Frmd4b – FERM domain containing 4B, Rattus norvegicus [F1LZB7]

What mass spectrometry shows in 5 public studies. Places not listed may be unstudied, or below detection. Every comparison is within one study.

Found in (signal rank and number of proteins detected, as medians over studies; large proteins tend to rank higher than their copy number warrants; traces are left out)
prostate | rank 1700 of 3900 (1 study)
INS-1E cells | rank 6100 of 10000 (1 study)

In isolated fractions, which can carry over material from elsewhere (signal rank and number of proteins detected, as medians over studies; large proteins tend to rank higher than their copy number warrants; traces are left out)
kidney, mitochondria | rank 240 of 810 (1 study)

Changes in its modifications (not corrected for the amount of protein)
S629 phosphorylation (F1LZB7): cyclosporine A (3 days) vs saline vehicle [kidney of Wistar rats]: 1.5-fold higher (n=4)
S629 phosphorylation (F1LZB7): DNP vs untreated [differentiated rat L6 myotubes]: 3.3-fold higher (n=4)
S629 phosphorylation (F1LZB7): hyperosmotic stress vs untreated [differentiated rat L6 myotubes]: 2.7-fold higher (n=3)
S676 phosphorylation (F1LZB7): aripiprazole vs untreated [differentiated rat L6 myotubes]: 4.9-fold higher (n=4)
S916 phosphorylation (F1LZB7): aripiprazole vs untreated [differentiated rat L6 myotubes]: 5.2-fold lower (n=4)
S916 phosphorylation (F1LZB7): hyperosmotic stress vs untreated [differentiated rat L6 myotubes]: 3.3-fold lower (n=3)
S920 phosphorylation (F1LZB7): aripiprazole vs untreated [differentiated rat L6 myotubes]: 1.7-fold lower (n=4)
S920 phosphorylation (F1LZB7): hyperosmotic stress vs untreated [differentiated rat L6 myotubes]: 2.3-fold lower (n=3)
T919 phosphorylation (F1LZB7): aripiprazole vs untreated [differentiated rat L6 myotubes]: 7.4-fold lower (n=4)